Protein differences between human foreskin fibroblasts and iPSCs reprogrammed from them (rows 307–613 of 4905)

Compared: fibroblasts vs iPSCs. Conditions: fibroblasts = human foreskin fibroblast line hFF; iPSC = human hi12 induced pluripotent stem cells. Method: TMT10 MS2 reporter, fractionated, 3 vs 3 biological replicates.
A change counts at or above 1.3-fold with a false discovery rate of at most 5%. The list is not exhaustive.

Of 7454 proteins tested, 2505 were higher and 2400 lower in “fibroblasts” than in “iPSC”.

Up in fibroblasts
gene_name,protein_name,fold_change,same_direction_in
DKK1,Dickkopf-related protein 1,9.1-fold,3/3
CRYAB,Alpha-crystallin B chain,9.1-fold,3/3
DPP7,Dipeptidyl peptidase 2,9.1-fold,3/3
CDH13,Cadherin-13,9-fold,3/3
LMO7,LIM domain only protein 7,9-fold,3/3
TSPO,Translocator protein,9-fold,3/3
LOXL2,Lysyl oxidase homolog 2,9-fold,3/3
BST1,ADP-ribosyl cyclase/cyclic ADP-ribose hydrolase 2,9-fold,3/3
CD151,CD151 antigen,8.9-fold,3/3
TGFB1I1,Transforming growth factor beta-1-induced transcript 1 protein,8.9-fold,3/3
RECK,Reversion-inducing cysteine-rich protein with Kazal motifs,8.9-fold,3/3
CAMK2D,Calcium/calmodulin-dependent protein kinase type II subunit delta,8.9-fold,3/3
MGARP,Protein MGARP,8.9-fold,3/3
DCN,Decorin,8.9-fold,3/3
NOL3,Nucleolar protein 3,8.9-fold,3/3
DOCK10,Dedicator of cytokinesis protein 10,8.7-fold,3/3
TFPI2,Tissue factor pathway inhibitor 2,8.7-fold,3/3
AGPAT3,1-acyl-sn-glycerol-3-phosphate acyltransferase gamma,8.7-fold,3/3
RAB3IL1,Guanine nucleotide exchange factor for Rab-3A,8.7-fold,3/3
C1S,Complement C1s subcomponent,8.7-fold,3/3
COMMD2,COMM domain-containing protein 2,8.6-fold,3/3
LOXL1,Lysyl oxidase homolog 1,8.6-fold,3/3
RRAS,Ras-related protein R-Ras,8.6-fold,3/3
CSPG4,Chondroitin sulfate proteoglycan 4,8.6-fold,3/3
NEK7,Serine/threonine-protein kinase Nek7,8.6-fold,3/3
MXRA5,Matrix-remodeling-associated protein 5,8.6-fold,3/3
GYPC,Glycophorin-C,8.5-fold,3/3
RILPL1,RILP-like protein 1,8.5-fold,3/3
TRPV2,Transient receptor potential cation channel subfamily V member 2,8.5-fold,3/3
CD99,CD99 antigen,8.4-fold,3/3
EHBP1L1,EH domain-binding protein 1-like protein 1,8.4-fold,3/3
LNPK,Endoplasmic reticulum junction formation protein lunapark,8.4-fold,3/3
COL16A1,Collagen alpha-1(XVI) chain,8.4-fold,3/3
ADGRE5,Adhesion G protein-coupled receptor E5,8.3-fold,3/3
CRIP1,Cysteine-rich protein 1,8.3-fold,3/3
ATP2B4,Plasma membrane calcium-transporting ATPase 4,8.3-fold,3/3
BGN,Biglycan,8.3-fold,3/3
DLC1,Rho GTPase-activating protein 7,8.3-fold,3/3
RNH1,Ribonuclease inhibitor,8.2-fold,3/3
ETHE1,"Persulfide dioxygenase ETHE1, mitochondrial",8.2-fold,3/3
PODN,Podocan,8.2-fold,3/3
GLIPR1,Glioma pathogenesis-related protein 1,8.2-fold,3/3
FAP,Prolyl endopeptidase FAP,8.2-fold,3/3
IKBIP,Inhibitor of nuclear factor kappa-B kinase-interacting protein,8.1-fold,3/3
FILIP1L,Filamin A-interacting protein 1-like,8.1-fold,3/3
CD109,CD109 antigen,8.1-fold,3/3
PLEC,Plectin,8.1-fold,3/3
LTBP3,Latent-transforming growth factor beta-binding protein 3,8-fold,3/3
GSN,Gelsolin,8-fold,3/3
COL6A1,Collagen alpha-1(VI) chain,8-fold,3/3
MICAL2,[F-actin]-monooxygenase MICAL2,8-fold,3/3
UBA7,Ubiquitin-like modifier-activating enzyme 7,7.9-fold,3/3
S100A3,Protein S100-A3,7.9-fold,3/3
CEBPD,CCAAT/enhancer-binding protein delta,7.9-fold,3/3
FAS,Tumor necrosis factor receptor superfamily member 6,7.9-fold,3/3
CRAT,Carnitine O-acetyltransferase,7.9-fold,3/3
NEXN,Nexilin,7.9-fold,3/3
UAP1L1,UDP-N-acetylhexosamine pyrophosphorylase-like protein 1,7.9-fold,3/3
DDR2,Discoidin domain-containing receptor 2,7.8-fold,3/3
HSPG2,Basement membrane-specific heparan sulfate proteoglycan core protein,7.7-fold,3/3
CTSK,Cathepsin K,7.7-fold,3/3
SYNPO2,Synaptopodin-2,7.7-fold,3/3
ICAM1,Intercellular adhesion molecule 1,7.7-fold,3/3
PLAUR,Urokinase plasminogen activator surface receptor,7.6-fold,3/3
ADAM9,Disintegrin and metalloproteinase domain-containing protein 9,7.6-fold,3/3
NR3C1,Glucocorticoid receptor,7.6-fold,3/3
PTGES,Prostaglandin E synthase,7.6-fold,3/3
COL3A1,Collagen alpha-1(III) chain,7.6-fold,3/3
ANXA1,Annexin A1,7.6-fold,3/3
ENDOD1,Endonuclease domain-containing 1 protein,7.5-fold,3/3
S100A16,Protein S100-A16,7.5-fold,3/3
APBB1IP,Amyloid beta A4 precursor protein-binding family B member 1-interacting protein,7.5-fold,3/3
AHR,Aryl hydrocarbon receptor,7.5-fold,3/3
TMEM87B,Transmembrane protein 87B,7.5-fold,3/3
NIBAN2,Protein Niban 2,7.5-fold,3/3
CYBRD1,Plasma membrane ascorbate-dependent reductase CYBRD1,7.4-fold,3/3
SETD7,Histone-lysine N-methyltransferase SETD7,7.4-fold,3/3
ASPH,Aspartyl/asparaginyl beta-hydroxylase,7.4-fold,3/3
PHLDA2,Pleckstrin homology-like domain family A member 2,7.4-fold,3/3
ABHD14B,Putative protein-lysine deacylase ABHD14B,7.4-fold,3/3
ENPP2,Autotaxin,7.4-fold,3/3
GFRA1,GDNF family receptor alpha-1,7.4-fold,3/3
CPT1A,"Carnitine O-palmitoyltransferase 1, liver isoform",7.3-fold,3/3
NFIC,Nuclear factor 1 C-type,7.3-fold,3/3
GSTM3,Glutathione S-transferase Mu 3,7.3-fold,3/3
CAVIN3,Caveolae-associated protein 3,7.3-fold,3/3
EMILIN2,EMILIN-2,7.3-fold,3/3
ANKRD13A,Ankyrin repeat domain-containing protein 13A,7.3-fold,3/3
IL6ST,Interleukin-6 receptor subunit beta,7.3-fold,3/3
GNPDA2,Glucosamine-6-phosphate deaminase 2,7.3-fold,3/3
FAM114A1,Protein NOXP20,7.3-fold,3/3
NEGR1,Neuronal growth regulator 1,7.3-fold,3/3
ATL3,Atlastin-3,7.2-fold,3/3
MME,Neprilysin,7.2-fold,3/3
PALLD,Palladin,7.2-fold,3/3
ZNF800,Zinc finger protein 800,7.2-fold,3/3
CSRP1,Cysteine and glycine-rich protein 1,7.2-fold,3/3
GLIPR2,Golgi-associated plant pathogenesis-related protein 1,7.2-fold,3/3
RNASEL,2-5A-dependent ribonuclease,7.1-fold,3/3
SERPINE2,Glia-derived nexin,7.1-fold,3/3
STXBP5,Syntaxin-binding protein 5,7.1-fold,3/3
ARHGAP29,Rho GTPase-activating protein 29,7.1-fold,3/3
PTPRM,Receptor-type tyrosine-protein phosphatase mu,7-fold,3/3
DAB2,Disabled homolog 2,7-fold,3/3
GSTO1,Glutathione S-transferase omega-1,7-fold,3/3
UGGT2,UDP-glucose:glycoprotein glucosyltransferase 2,7-fold,3/3
PARD3B,Partitioning defective 3 homolog B,7-fold,3/3
KRT7,"Keratin, type II cytoskeletal 7",7-fold,3/3
SCRN3,Secernin-3,6.9-fold,3/3
LNPEP,Leucyl-cystinyl aminopeptidase,6.9-fold,3/3
SLFN5,Schlafen family member 5,6.9-fold,3/3
SYNE1,Nesprin-1,6.9-fold,3/3
FKBP7,Peptidyl-prolyl cis-trans isomerase FKBP7,6.9-fold,3/3
PARVA,Alpha-parvin,6.8-fold,3/3
SULF1,Extracellular sulfatase Sulf-1,6.8-fold,3/3
FRMD6,FERM domain-containing protein 6,6.8-fold,3/3
FLNC,Filamin-C,6.8-fold,3/3
OAS3,2'-5'-oligoadenylate synthase 3,6.8-fold,3/3
SCARB2,Lysosome membrane protein 2,6.8-fold,3/3
PCDHGB5,Protocadherin gamma-B5,6.8-fold,3/3
MTURN,Maturin,6.8-fold,3/3
CTSA,Lysosomal protective protein,6.7-fold,3/3
ADAMTS1,A disintegrin and metalloproteinase with thrombospondin motifs 1,6.7-fold,3/3
SGCE,Epsilon-sarcoglycan,6.7-fold,3/3
PXK,PX domain-containing protein kinase-like protein,6.7-fold,3/3
STOM,Stomatin,6.7-fold,3/3
NMI,N-myc-interactor,6.7-fold,3/3
GAS6,Growth arrest-specific protein 6,6.7-fold,3/3
AK5,Adenylate kinase isoenzyme 5,6.6-fold,3/3
SAMD9,Sterile alpha motif domain-containing protein 9,6.6-fold,3/3
EMILIN1,EMILIN-1,6.6-fold,3/3
TRADD,Tumor necrosis factor receptor type 1-associated DEATH domain protein,6.6-fold,3/3
LMCD1,LIM and cysteine-rich domains protein 1,6.6-fold,3/3
PXDC1,PX domain-containing protein 1,6.6-fold,3/3
EFEMP2,EGF-containing fibulin-like extracellular matrix protein 2,6.6-fold,3/3
SYNE3,Nesprin-3,6.5-fold,3/3
UACA,Uveal autoantigen with coiled-coil domains and ankyrin repeats,6.5-fold,3/3
IRAG1,"Inositol 1,4,5-triphosphate receptor associated 1",6.5-fold,3/3
IFIT1,Antiviral innate immune response effector IFIT1,6.5-fold,3/3
CTBS,Di-N-acetylchitobiase,6.5-fold,3/3
TNFRSF12A,Tumor necrosis factor receptor superfamily member 12A,6.4-fold,3/3
CDH11,Cadherin-11,6.4-fold,3/3
FMNL1,Formin like 1,6.4-fold,3/3
CALU,Calumenin,6.4-fold,3/3
COL5A2,Collagen alpha-2(V) chain,6.4-fold,3/3
PRRX1,Paired mesoderm homeobox protein 1,6.4-fold,3/3
TRIM38,E3 ubiquitin-protein ligase TRIM38,6.4-fold,3/3
SEMA3C,Semaphorin-3C,6.4-fold,3/3
EGFR,Epidermal growth factor receptor,6.4-fold,3/3
ATP8B1,Phospholipid-transporting ATPase IC,6.3-fold,3/3
MMP2,72 kDa type IV collagenase,6.3-fold,3/3
ARL6IP5,PRA1 family protein 3,6.3-fold,3/3
FER,Tyrosine-protein kinase Fer,6.3-fold,3/3
TSPAN3,Tetraspanin-3,6.3-fold,3/3

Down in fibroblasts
symbol,protein,fold_change,same_direction_in
POTEE/POTEF/POTEI/…,POTE ankyrin domain family member E,5.7-fold,3/3
MAP2K6,Dual specificity mitogen-activated protein kinase kinase 6,5.7-fold,3/3
ZNF511,Zinc finger protein 511,5.7-fold,3/3
APOE,Apolipoprotein E,5.7-fold,3/3
WNK3,Serine/threonine-protein kinase WNK3,5.7-fold,3/3
GMNN,Geminin,5.7-fold,3/3
FNBP1L,Formin-binding protein 1-like,5.6-fold,3/3
E2F5,Transcription factor E2F5,5.6-fold,3/3
RPS6KA1,Ribosomal protein S6 kinase alpha-1,5.6-fold,3/3
SINHCAF,SIN3-HDAC complex-associated factor,5.6-fold,3/3
GPC4,Glypican-4,5.6-fold,3/3
CENPV,Centromere protein V,5.6-fold,3/3
CRABP1,Cellular retinoic acid-binding protein 1,5.6-fold,3/3
SKA3,Spindle and kinetochore-associated protein 3,5.6-fold,3/3
SHANK2,SH3 and multiple ankyrin repeat domains protein 2,5.5-fold,3/3
TNFRSF10A,Tumor necrosis factor receptor superfamily member 10A,5.5-fold,3/3
DAPK1,Death-associated protein kinase 1,5.5-fold,3/3
ZMYM2,Zinc finger MYM-type protein 2,5.5-fold,3/3
ZKSCAN1,Zinc finger protein with KRAB and SCAN domains 1,5.5-fold,3/3
SEPHS1,"Selenide, water dikinase 1",5.4-fold,3/3
ARFGEF3,Brefeldin A-inhibited guanine nucleotide-exchange protein 3,5.4-fold,3/3
VASH2,Tubulinyl-Tyr carboxypeptidase 2,5.4-fold,3/3
SLC2A3/SLC2A14,"Solute carrier family 2, facilitated glucose transporter member 3",5.3-fold,3/3
CCNB1,G2/mitotic-specific cyclin-B1,5.3-fold,3/3
BCAM,Basal cell adhesion molecule,5.3-fold,3/3
AP1M2,AP-1 complex subunit mu-2,5.3-fold,3/3
SP4,Transcription factor Sp4,5.3-fold,3/3
FBXO5,F-box only protein 5,5.3-fold,3/3
POLR3G,DNA-directed RNA polymerase III subunit RPC7,5.3-fold,3/3
NDRG2,Protein NDRG2,5.3-fold,3/3
L1RE1,LINE-1 retrotransposable element ORF1 protein,5.3-fold,3/3
MORF4L1,Mortality factor 4-like protein 1,5.2-fold,3/3
DCX,Neuronal migration protein doublecortin,5.2-fold,3/3
DBNDD1,Dysbindin domain-containing protein 1,5.2-fold,3/3
ACAP1,"Arf-GAP with coiled-coil, ANK repeat and PH domain-containing protein 1",5.2-fold,3/3
DYSF,Dysferlin,5.2-fold,3/3
SORBS2,Sorbin and SH3 domain-containing protein 2,5.1-fold,3/3
FAM117B,Protein FAM117B,5.1-fold,3/3
SALL4,Sal-like protein 4,5.1-fold,3/3
DTL,Denticleless protein homolog,5.1-fold,3/3
CCNA2,Cyclin-A2,5.1-fold,3/3
EPPK1,Epiplakin,5.1-fold,3/3
ZNF423,Zinc finger protein 423,5-fold,3/3
CDC20,Cell division cycle protein 20 homolog,5-fold,3/3
RCC2,Protein RCC2,5-fold,3/3
MDN1,Midasin,5-fold,3/3
RAB11FIP4,Rab11 family-interacting protein 4,5-fold,3/3
SFRP2,Secreted frizzled-related protein 2,4.9-fold,3/3
ARHGEF5,Rho guanine nucleotide exchange factor 5,4.9-fold,3/3
MARK1,Serine/threonine-protein kinase MARK1,4.9-fold,3/3
ICA1,Islet cell autoantigen 1,4.9-fold,3/3
PSRC1,Proline and serine rich coiled-coil 1,4.9-fold,3/3
TRIM24,Transcription intermediary factor 1-alpha,4.9-fold,3/3
ESPL1,Separin,4.9-fold,3/3
RAB39A,Ras-related protein Rab-39A,4.9-fold,3/3
SORL1,Sortilin-related receptor,4.9-fold,3/3
MIS18A,Protein Mis18-alpha,4.9-fold,3/3
FHDC1,FH2 domain-containing protein 1,4.9-fold,3/3
GEMIN6,Gem-associated protein 6,4.9-fold,3/3
ADNP2,Activity-dependent neuroprotector homeobox protein 2,4.8-fold,3/3
IGF2BP1,Insulin-like growth factor 2 mRNA-binding protein 1,4.8-fold,3/3
PODXL,Podocalyxin,4.8-fold,3/3
PPP1R9A,Neurabin-1,4.8-fold,3/3
PANK1,Pantothenate kinase 1,4.8-fold,3/3
ATCAY,Caytaxin,4.8-fold,3/3
CDCA7L,Cell division cycle-associated 7-like protein,4.8-fold,3/3
AUTS2,Autism susceptibility gene 2 protein,4.7-fold,3/3
ATF7IP,Activating transcription factor 7-interacting protein 1,4.7-fold,3/3
EGFL7,Epidermal growth factor-like protein 7,4.7-fold,3/3
CADM4,Cell adhesion molecule 4,4.7-fold,3/3
COL26A1,Collagen alpha-1(XXVI) chain,4.7-fold,3/3
ALKBH2,DNA oxidative demethylase ALKBH2,4.7-fold,3/3
UGT8,2-hydroxyacylsphingosine 1-beta-galactosyltransferase,4.7-fold,3/3
PYGM,"Glycogen phosphorylase, muscle form",4.7-fold,3/3
STK26,Serine/threonine-protein kinase 26,4.6-fold,3/3
RAD54B,DNA repair and recombination protein RAD54B,4.6-fold,3/3
TIPIN,TIMELESS-interacting protein,4.6-fold,3/3
SCML2,Sex comb on midleg-like protein 2,4.6-fold,3/3
THEMIS2,Protein THEMIS2,4.6-fold,3/3
BUB1B,Mitotic checkpoint serine/threonine-protein kinase BUB1 beta,4.6-fold,3/3
SEMA6A,Semaphorin-6A,4.6-fold,3/3
PDP2,"[Pyruvate dehydrogenase [acetyl-transferring]]-phosphatase 2, mitochondrial",4.6-fold,2/2
MRS2,"Magnesium transporter MRS2 homolog, mitochondrial",4.6-fold,3/3
ACTR3B,Actin-related protein 3B,4.6-fold,2/2
RBPMS2,RNA-binding protein with multiple splicing 2,4.5-fold,3/3
GNAO1,Guanine nucleotide-binding protein G(o) subunit alpha,4.5-fold,3/3
PTBP2,Polypyrimidine tract-binding protein 2,4.5-fold,3/3
FDFT1,Squalene synthase,4.5-fold,3/3
OTX2,Homeobox protein OTX2,4.5-fold,3/3
ZNF462,Zinc finger protein 462,4.5-fold,3/3
AURKB,Aurora kinase B,4.5-fold,3/3
ETV1/ETV5/ETV4,ETS translocation variant 1,4.5-fold,3/3
MAP7,Ensconsin,4.5-fold,3/3
PLEKHG4B,Pleckstrin homology domain-containing family G member 4B,4.5-fold,3/3
BAIAP2L1,BAR/IMD domain-containing adapter protein 2-like 1,4.5-fold,3/3
CADPS,Calcium-dependent secretion activator 1,4.5-fold,3/3
SNCG,Gamma-synuclein,4.4-fold,3/3
HPDL,4-hydroxyphenylpyruvate dioxygenase-like protein,4.4-fold,3/3
CARD11,Caspase recruitment domain-containing protein 11,4.4-fold,3/3
SERPINB9,Serpin B9,4.4-fold,3/3
ZNF787,Zinc finger protein 787,4.4-fold,3/3
PTPN6,Tyrosine-protein phosphatase non-receptor type 6,4.4-fold,3/3
LIN28B,Protein lin-28 homolog B,4.4-fold,3/3
RBAK,RB-associated KRAB zinc finger protein,4.3-fold,3/3
NLGN3,Neuroligin-3,4.3-fold,3/3
ZBED5,Zinc finger BED domain-containing protein 5,4.3-fold,3/3
ZNF48,Zinc finger protein 48,4.3-fold,3/3
CHEK1,Serine/threonine-protein kinase Chk1,4.3-fold,3/3
ATP1A2,Sodium/potassium-transporting ATPase subunit alpha-2,4.2-fold,3/3
HSD17B7,3-keto-steroid reductase/17-beta-hydroxysteroid dehydrogenase 7,4.2-fold,3/3
RAB25,Ras-related protein Rab-25,4.2-fold,3/3
CDCA2,Cell division cycle-associated protein 2,4.2-fold,3/3
POU2F1,"POU domain, class 2, transcription factor 1",4.2-fold,3/3
NUFIP1,FMR1-interacting protein NUFIP1,4.2-fold,3/3
SH3BGRL2,SH3 domain-binding glutamic acid-rich-like protein 2,4.2-fold,3/3
ZNF106,Zinc finger protein 106,4.2-fold,3/3
OCIAD2,OCIA domain-containing protein 2,4.2-fold,3/3
RPAP2,Putative RNA polymerase II subunit B1 CTD phosphatase RPAP2,4.2-fold,3/3
CRISPLD1,Cysteine-rich secretory protein LCCL domain-containing 1,4.2-fold,3/3
MIS18BP1,Mis18-binding protein 1,4.1-fold,3/3
PLBD1,Phospholipase B-like 1,4.1-fold,3/3
MARCKSL1,MARCKS-related protein,4.1-fold,3/3
IVNS1ABP,Influenza virus NS1A-binding protein,4.1-fold,3/3
CCNB2,G2/mitotic-specific cyclin-B2,4.1-fold,3/3
KRT8,"Keratin, type II cytoskeletal 8",4.1-fold,3/3
JMJD1C,Probable JmjC domain-containing histone demethylation protein 2C,4.1-fold,3/3
ADD2,Beta-adducin,4.1-fold,3/3
AK4,"Adenylate kinase 4, mitochondrial",4.1-fold,3/3
JADE1,Protein Jade-1,4.1-fold,3/3
PLS1,Plastin-1,4.1-fold,3/3
PWWP2A,PWWP domain-containing protein 2A,4-fold,3/3
ARRB2,Beta-arrestin-2,4-fold,3/3
ACAD8,"Isobutyryl-CoA dehydrogenase, mitochondrial",4-fold,3/3
PHYHIPL/PHYHIP,Phytanoyl-CoA hydroxylase-interacting protein-like,4-fold,3/3
SORT1,Sortilin,4-fold,3/3
OSBPL10,Oxysterol-binding protein-related protein 10,4-fold,3/3
PINX1,PIN2/TERF1-interacting telomerase inhibitor 1,4-fold,3/3
TIAM2,Rho guanine nucleotide exchange factor TIAM2,4-fold,3/3
CDPF1,Cysteine-rich DPF motif domain-containing protein 1,4-fold,3/3
CCDC14,Coiled-coil domain-containing protein 14,4-fold,3/3
ATAD2B,ATPase family AAA domain-containing protein 2B,3.9-fold,3/3
TRIM36,E3 ubiquitin-protein ligase TRIM36,3.9-fold,3/3
TTK,Dual specificity protein kinase TTK,3.9-fold,3/3
KIF1A,Kinesin-like protein KIF1A,3.9-fold,3/3
CDCA5,Sororin,3.9-fold,3/3
DNAAF2,Protein kintoun,3.9-fold,3/3
HMGCR,3-hydroxy-3-methylglutaryl-coenzyme A reductase,3.9-fold,3/3
TCEAL8,Transcription elongation factor A protein-like 8,3.9-fold,3/3
DDX12P,Putative ATP-dependent DNA helicase DDX12,3.9-fold,3/3
KBTBD7,Kelch repeat and BTB domain-containing protein 7,3.9-fold,3/3
SLC7A8,Large neutral amino acids transporter small subunit 2,3.9-fold,3/3
TERF1,Telomeric repeat-binding factor 1,3.9-fold,3/3
MBTD1,MBT domain-containing protein 1,3.9-fold,3/3